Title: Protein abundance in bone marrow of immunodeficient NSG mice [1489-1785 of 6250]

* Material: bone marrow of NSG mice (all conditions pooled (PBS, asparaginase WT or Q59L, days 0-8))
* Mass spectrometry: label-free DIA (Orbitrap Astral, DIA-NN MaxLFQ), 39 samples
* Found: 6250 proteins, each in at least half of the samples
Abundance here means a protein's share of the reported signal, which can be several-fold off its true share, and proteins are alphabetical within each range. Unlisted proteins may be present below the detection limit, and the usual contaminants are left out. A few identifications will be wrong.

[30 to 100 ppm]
gene	protein
Abhd11	sn-1-specific diacylglycerol lipase ABHD11
Abhd12	Lysophosphatidylserine lipase ABHD12
Abi1	Abl interactor 1
Acad9	Complex I assembly factor ACAD9, mitochondrial
Acot13	Acyl-coenzyme A thioesterase 13
Acot9	Acyl-coenzyme A thioesterase 9, mitochondrial
Acsl5	Long-chain-fatty-acid--CoA ligase 5
Adh5	Alcohol dehydrogenase class-3
Adi1	Acireductone dioxygenase
Ado	2-aminoethanethiol dioxygenase
Afm	Afamin
Agpat1	1-acyl-sn-glycerol-3-phosphate acyltransferase alpha
Akr1b7	Aldo-keto reductase family 1 member B7
Aldh3a2	Aldehyde dehydrogenase family 3 member A2
Aldh3b1	Aldehyde dehydrogenase family 3 member B1
Amdhd2	N-acetylglucosamine-6-phosphate deacetylase
Ankrd44	Serine/threonine-protein phosphatase 6 regulatory ankyrin repeat subunit B
Ap1s1	AP-1 complex subunit sigma-1A
Ap2s1	AP-2 complex subunit sigma
Ap3m1	AP-3 complex subunit mu-1
Apmap	Adipocyte plasma membrane-associated protein
Araf	Serine/threonine-protein kinase A-Raf
Arhgef7	Rho guanine nucleotide exchange factor 7
Arpc1a	Actin-related protein 2/3 complex subunit 1A
Arrb1	Beta-arrestin-1
Arrb2	Beta-arrestin-2
Asap1	Arf-GAP with SH3 domain, ANK repeat and PH domain-containing protein 1
Asl	Argininosuccinate lyase
Atad3a	ATPase family AAA domain-containing protein 3A
Atg7	Ubiquitin-like modifier-activating enzyme ATG7
Atp1a2	Sodium/potassium-transporting ATPase subunit alpha-2
Atp1b3	Sodium/potassium-transporting ATPase subunit beta-3
Atp2b1	Plasma membrane calcium-transporting ATPase 1
Atp6v1d	V-type proton ATPase subunit D
Atxn10	Ataxin-10
Bak1	Bcl-2 homologous antagonist/killer
Bax	Apoptosis regulator BAX
Bin2	Bridging integrator 2
Bola2	BolA-like protein 2
Bud31	Protein BUD31 homolog
C1qb	Complement C1q subcomponent subunit B
Camk2d	Calcium/calmodulin-dependent protein kinase type II subunit delta
Capn2	Calpain-2 catalytic subunit
Cbl	E3 ubiquitin-protein ligase CBL
Ccar2	Cell cycle and apoptosis regulator protein 2
Ccdc124	Coiled-coil domain-containing protein 124
Cdk11b	Cyclin-dependent kinase 11B
Cdk4	Cyclin-dependent kinase 4
Cdk6	Cyclin-dependent kinase 6
Chchd2	Coiled-coil-helix-coiled-coil-helix domain-containing protein 2
Chm	Rab proteins geranylgeranyltransferase component A 1
Ciapin1	Anamorsin
Clybl	Citramalyl-CoA lyase, mitochondrial
Colgalt1	Procollagen galactosyltransferase 1
Commd2	COMM domain-containing protein 2
Cops4	COP9 signalosome complex subunit 4
Cox5a	Cytochrome c oxidase subunit 5A, mitochondrial
Cpne2	Copine-2
Cpsf3	Cleavage and polyadenylation specificity factor subunit 3
Csnk1a1	Casein kinase I isoform alpha
Csnk2a2	Casein kinase II subunit alpha'
Cyfip2	Cytoplasmic FMR1-interacting protein 2
Dcaf8	DDB1- and CUL4-associated factor 8
Dck	Deoxycytidine kinase
Dctn2	Dynactin subunit 2
Ddx42	ATP-dependent RNA helicase DDX42
Dhrs1	Dehydrogenase/reductase SDR family member 1
Dhrs7	Dehydrogenase/reductase SDR family member 7
Dnaja1	DnaJ homolog subfamily A member 1
Dnajc2	DnaJ homolog subfamily C member 2
Dnm1l	Dynamin-1-like protein
Dnm3	Dynamin-3
Dnttip1	Deoxynucleotidyltransferase terminal-interacting protein 1
Dpep1	Dipeptidase 1
Drg2	Developmentally-regulated GTP-binding protein 2
Eci2	Enoyl-CoA delta isomerase 2
Ecpas	Proteasome adapter and scaffold protein ECM29
Edc3	Enhancer of mRNA-decapping protein 3
Ehd2	EH domain-containing protein 2
Eif1ax	Eukaryotic translation initiation factor 1A, X-chromosomal
Eif2b3	Translation initiation factor eIF2B subunit gamma
Eipr1	EARP and GARP complex-interacting protein 1
Emc2	ER membrane protein complex subunit 2
Eml4	Echinoderm microtubule-associated protein-like 4
Epb41l2	Band 4.1-like protein 2
Fkbp5	Peptidyl-prolyl cis-trans isomerase FKBP5
Flot2	Flotillin-2
Fmr1	Fragile X messenger ribonucleoprotein 1
Gatd3	Glutamine amidotransferase-like class 1 domain-containing protein 3, mitochondrial
Gga1	ADP-ribosylation factor-binding protein GGA1
Gid8	Glucose-induced degradation protein 8 homolog
Gltp	Glycolipid transfer protein
Glul	Glutamine synthetase
Glyr1	Cytokine-like nuclear factor N-PAC
Gm14399	Predicted gene 14399
Gmpr	GMP reductase 1
Gnl1	Guanine nucleotide-binding protein-like 1
Gns	N-acetylglucosamine-6-sulfatase
Golim4	Golgi integral membrane protein 4
Gpld1	Phosphatidylinositol-glycan-specific phospholipase D
Gps1	COP9 signalosome complex subunit 1
Grpel1	GrpE protein homolog 1, mitochondrial
Gstz1	Maleylacetoacetate isomerase
Gtf2i	General transcription factor II-I
Gyg1	Glycogenin-1
H1-1	Histone H1.1
H6pd	GDH/6PGL endoplasmic bifunctional protein
Hdac2	Histone deacetylase 2
Heatr6	HEAT repeat-containing protein 6
Hk2	Hexokinase-2
Hmgb3	High mobility group protein B3
Hmgn2	Non-histone chromosomal protein HMG-17
Hnrnpll	Heterogeneous nuclear ribonucleoprotein L-like
Hnrnpul1	Heterogeneous nuclear ribonucleoprotein U-like protein 1
Hpf1	Histone PARylation factor 1
Hspa14	Heat shock 70 kDa protein 14
Hspbp1	Hsp70-binding protein 1
Hspg2	Basement membrane-specific heparan sulfate proteoglycan core protein
Huwe1	E3 ubiquitin-protein ligase HUWE1
Ifi204	Interferon-activable protein 204
Il16	Pro-interleukin-16
Iqgap2	Ras GTPase-activating-like protein IQGAP2
Irag2	Inositol 1,4,5-triphosphate receptor associated 2
Irf2bp2	Interferon regulatory factor 2-binding protein 2
Isoc1	Isochorismatase domain-containing protein 1
Itih2	Inter-alpha-trypsin inhibitor heavy chain H2
Kif2a	Kinesin-like protein KIF2A
Kpna4	Importin subunit alpha-3
Lamtor1	Ragulator complex protein LAMTOR1
Lamtor3	Ragulator complex protein LAMTOR3
Larp1	La-related protein 1
Lcmt1	Leucine carboxyl methyltransferase 1
Lgmn	Legumain
Lman1	Protein ERGIC-53
Lpcat3	Lysophospholipid acyltransferase 5
Lrp1	Prolow-density lipoprotein receptor-related protein 1
Lsm3	U6 snRNA-associated Sm-like protein LSm3
Man2a1	Alpha-mannosidase 2
Man2b2	Epididymis-specific alpha-mannosidase
Manba	Beta-mannosidase
Map4	Microtubule-associated protein 4
Mapkapk2	MAP kinase-activated protein kinase 2
Matr3	Matrin-3
Mboat7	Membrane-bound acylglycerophosphatidylinositol O-acyltransferase MBOAT7
Mcu	Calcium uniporter protein, mitochondrial
Mesd	LRP chaperone MESD
Metap1	Methionine aminopeptidase 1
Mgll	Monoglyceride lipase
Mlec	Malectin
Mmrn1	Multimerin-1
Mms19	MMS19 nucleotide excision repair protein homolog
Mpi	Mannose-6-phosphate isomerase
Mrc1	Macrophage mannose receptor 1
Mrto4	mRNA turnover protein 4 homolog
Mtap	S-methyl-5'-thioadenosine phosphorylase
Mtnd1	NADH-ubiquinone oxidoreductase chain 1
Mylk	Myosin light chain kinase, smooth muscle
Mylk2	Myosin light chain kinase 2, skeletal/cardiac muscle
Naa10	N-alpha-acetyltransferase 10
Naa50	N-alpha-acetyltransferase 50
Naglu	Alpha-N-acetylglucosaminidase
Napsa	Napsin-A
Naxe	NAD(P)H-hydrate epimerase
Nceh1	Neutral cholesterol ester hydrolase 1
Nck1	SH2/SH3 adapter protein Nck1
Ncstn	Nicastrin
Ndufa11	NADH dehydrogenase [ubiquinone] 1 alpha subcomplex subunit 11
Ndufs8	NADH dehydrogenase [ubiquinone] iron-sulfur protein 8, mitochondrial
Ndufv1	NADH dehydrogenase [ubiquinone] flavoprotein 1, mitochondrial
Niban1	Protein Niban 1
Nipsnap2	Protein NipSnap homolog 2
Nnt	NAD(P) transhydrogenase, mitochondrial
Nop58	Nucleolar protein 58
Nrm	Nurim
Nudt19	Acyl-coenzyme A diphosphatase NUDT19
Nup205	Nucleoporin 205
Nup98	Nuclear pore complex protein Nup98-Nup96
Ormdl2	ORM1-like protein 2
Osbp	Oxysterol-binding protein 1
Pabpn1	Polyadenylate-binding protein 2
Parvb	Beta-parvin
Pc	Pyruvate carboxylase, mitochondrial
Pcnp	PEST proteolytic signal-containing nuclear protein
Pds5a	Sister chromatid cohesion protein PDS5 homolog A
Pfkfb2	6-phosphofructo-2-kinase/fructose-2,6-bisphosphatase 2
Pgm2l1	Glucose 1,6-bisphosphate synthase
Pih1d1	PIH1 domain-containing protein 1
Pik3c3	Phosphatidylinositol 3-kinase catalytic subunit type 3
Pla2g15	Lysosomal phospholipase A and acyltransferase
Plekho2	Pleckstrin homology domain-containing family O member 2
Plgrkt	Plasminogen receptor (KT)
Plod1	Procollagen-lysine,2-oxoglutarate 5-dioxygenase 1
Plpbp	Pyridoxal phosphate homeostasis protein
Pola1	DNA polymerase alpha catalytic subunit
Pold2	DNA polymerase delta subunit 2
Polr2e	DNA-directed RNA polymerases I, II, and III subunit RPABC1
Ppat	Amidophosphoribosyltransferase
Ppil1	Peptidyl-prolyl cis-trans isomerase-like 1
Ppm1a	Protein phosphatase 1A
Ppm1f	Protein phosphatase 1F
Ppm1g	Protein phosphatase 1G
Ppme1	Protein phosphatase methylesterase 1
Ppox	Protoporphyrinogen oxidase
Ppp1cc	Serine/threonine-protein phosphatase PP1-gamma catalytic subunit
Pram1	PML-RARA-regulated adapter molecule 1
Prcp	Lysosomal Pro-X carboxypeptidase
Prkaa1	5'-AMP-activated protein kinase catalytic subunit alpha-1
Prmt5	Protein arginine N-methyltransferase 5
Prpf6	Pre-mRNA-processing factor 6
Psip1	PC4 and SFRS1-interacting protein
Psmd8	26S proteasome non-ATPase regulatory subunit 8
Psmd9	26S proteasome non-ATPase regulatory subunit 9
Psme2	Proteasome activator complex subunit 2
Psme3	Proteasome activator complex subunit 3
Ptgr2	Prostaglandin reductase 2
Ptpn1	Tyrosine-protein phosphatase non-receptor type 1
Pycr2	Pyrroline-5-carboxylate reductase 2
Rab3gap1	Rab3 GTPase-activating protein catalytic subunit
Rab44	Ras-related protein Rab-44
Rabepk	Rab9 effector protein with kelch motifs
Rad23a	UV excision repair protein RAD23 homolog A
Rap1gds1	Rap1 GTPase-GDP dissociation stimulator 1
Rbm12	RNA-binding protein 12
Rbm25	RNA-binding protein 25
Rbm34	RNA-binding protein 34
Rhag	Ammonium transporter Rh type A
Rhoa	Transforming protein RhoA
Ripk1	Receptor-interacting serine/threonine-protein kinase 1
Rnmt	mRNA cap guanine-N(7) methyltransferase
Rock2	Rho-associated protein kinase 2
Rpp30	Ribonuclease P protein subunit p30
Rps5	Small ribosomal subunit protein uS7
Rraga	Ras-related GTP-binding protein A
Rufy1	RUN and FYVE domain-containing protein 1
S100a10	Protein S100-A10
Sarnp	SAP domain-containing ribonucleoprotein
Scly	Selenocysteine lyase
Scpep1	Retinoid-inducible serine carboxypeptidase
Scrn3	Secernin-3
Sec23a	Protein transport protein Sec23A
Sec23b	Protein transport protein Sec23B
Sec24b	SEC24 homolog B, COPII coat complex component
Selenof	Selenoprotein F
Serpina3g	Serine protease inhibitor A3G
Shmt1	Serine hydroxymethyltransferase, cytosolic
Skap2	Src kinase-associated phosphoprotein 2
Skp1	S-phase kinase-associated protein 1
Slc25a24	Mitochondrial adenyl nucleotide antiporter SLC25A24
Slc40a1	Ferroportin
Slc43a1	Large neutral amino acids transporter small subunit 3
Slk	STE20-like serine/threonine-protein kinase
Smu1	WD40 repeat-containing protein SMU1
Snrnp40	U5 small nuclear ribonucleoprotein 40 kDa protein
Snx27	Sorting nexin-27
Son	Protein SON
Sord	Sorbitol dehydrogenase
Spcs1	Signal peptidase complex subunit 1
Spcs2	Signal peptidase complex subunit 2
Spr	Sepiapterin reductase
Srsf2	Serine/arginine-rich splicing factor 2
Srsf4	Serine/arginine-rich splicing factor 4
Srsf5	Serine/arginine-rich splicing factor 5
Stag2	Cohesin subunit SA-2
Stard10	START domain-containing protein 10
Stat3	Signal transducer and activator of transcription 3
Stk24	Serine/threonine-protein kinase 24
Stoml2	Stomatin-like protein 2, mitochondrial
Stt3b	Dolichyl-diphosphooligosaccharide--protein glycosyltransferase subunit STT3B
Sugt1	Protein SGT1 homolog
Sumo1	Small ubiquitin-related modifier 1
Supt5h	Transcription elongation factor SPT5
Swap70	Switch-associated protein 70
Tk1	Thymidine kinase, cytosolic
Tm9sf2	Transmembrane 9 superfamily member 2
Tmem33	Transmembrane protein 33
Tomm22	Mitochondrial import receptor subunit TOM22 homolog
Tomm40	Mitochondrial import receptor subunit TOM40 homolog
Tomm70	Mitochondrial import receptor subunit TOM70
Trappc2l	Trafficking protein particle complex subunit 2-like protein
Trappc3	Trafficking protein particle complex subunit 3
Trnt1	CCA tRNA nucleotidyltransferase 1, mitochondrial
Tubgcp6	Gamma-tubulin complex component 6
Ube2j1	Ubiquitin-conjugating enzyme E2 J1
Ubr4	E3 ubiquitin-protein ligase UBR4
Ugdh	UDP-glucose 6-dehydrogenase
Ugt1a7	UDP-glucuronosyltransferase 1A7
Usp10	Ubiquitin carboxyl-terminal hydrolase 10
Vac14	Protein VAC14 homolog
Was	Actin nucleation-promoting factor WAS
Wasf2	Actin-binding protein WASF2
Wipf1	WAS/WASL-interacting protein family member 1
Xab2	Pre-mRNA-splicing factor SYF1
Xrcc6	X-ray repair cross-complementing protein 6
Xrn2	5'-3' exoribonuclease 2
Ybx3	Y-box-binding protein 3
Ythdf3	YTH domain-containing family protein 3
Zfp947	Predicted gene, EG210853